JmjC domain-containing protein (PP_4017) in Pseudomonas putida

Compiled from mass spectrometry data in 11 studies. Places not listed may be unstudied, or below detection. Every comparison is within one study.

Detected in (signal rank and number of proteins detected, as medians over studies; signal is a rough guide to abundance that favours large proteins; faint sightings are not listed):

  cultured cells: no. 890 of 2100 (10 studies, middle half 810 to 1100)

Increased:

  p-coumarate added to D-alanine and L-malate vs D-alanine and L-malate alone, in engineered Pseudomonas putida KT2440 strain grown in M9 minimal medium: quantified only in pCA + ala + mal (n=3)
  acetate-evolved clone vs parental strain, both grown in 100 mM acetate, in genome-reduced Pseudomonas putida KT2440 SEM1.4 cells grown on acetate minimal medium: 1.5-fold (n=4)

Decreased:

  48 h vs 8 h in deepwell plates, in Pseudomonas putida KT2440 engineered strain 2595: 9.3-fold (n=3)
  CRISPRi PP_0368+PP_0528+PP_0812 vs control strain, in Pseudomonas putida KT2440 CRISPRi strains engineered for isoprenol production: 1.9-fold (n=3)
  CRISPRi PP_0751+PP_4191 vs control strain, in Pseudomonas putida KT2440 CRISPRi strains engineered for isoprenol production: 2.3-fold (n=3)
  CRISPRi PP_0751+PP_4192 vs control strain, in Pseudomonas putida KT2440 CRISPRi strains engineered for isoprenol production: 2-fold (n=3)
  CRISPRi PP_0812+PP_0813 vs control strain, in Pseudomonas putida KT2440 CRISPRi strains engineered for isoprenol production: 1.7-fold (n=3)
  CRISPRi PP_0814+PP_0815+PP_1506 vs control strain, in Pseudomonas putida KT2440 CRISPRi strains engineered for isoprenol production: 2.1-fold (n=3)
  0.2 mM NaF vs no NaF in crcB deletion, in Pseudomonas putida KT2440 cells in early exponential growth: 1.6-fold (n=3)